**CBLL1 (RING-type E3 ubiquitin transferase), Gallus gallus**

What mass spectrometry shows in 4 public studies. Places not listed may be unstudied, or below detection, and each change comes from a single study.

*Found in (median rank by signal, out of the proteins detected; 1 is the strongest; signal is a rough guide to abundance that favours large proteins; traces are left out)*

  DT40 cells — rank 3900 of 6100 (1 study)
  midbrain — rank 3900 of 5800 (1 study)
  chondrogenic micromass culture — rank 4000 of 5900 (1 study)

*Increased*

  chondrogenic micromass cultures from chicken embryonic limb bud chondroprogenitor cells | day 15 vs day 1 of chondrogenic culture | 3.3× (n=3)
  chondrogenic micromass cultures from chicken embryonic limb bud chondroprogenitor cells | day 6 vs day 1 of chondrogenic culture | 2.5× (n=3)

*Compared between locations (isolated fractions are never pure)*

  Gallus gallus embryo cells | migrasomes (collagen) vs cell body | 2.2× lower (n=3)
  Gallus gallus embryo cells | migrasomes (trypsin) vs cell body | 2.3× lower (n=2)